**PAOX (Polyamine oxidase), Equus caballus [F7CN68]**

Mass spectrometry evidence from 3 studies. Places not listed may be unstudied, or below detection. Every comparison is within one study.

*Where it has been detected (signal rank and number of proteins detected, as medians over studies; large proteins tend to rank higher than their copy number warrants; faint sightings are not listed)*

* left ventricle: no. 370 of 2700 (1 study)
* left atrium: no. 1100 of 3100 (3 studies, 440 to 3100)
* right atrium: no. 1800 of 3900 (2 studies, 360 to 3200)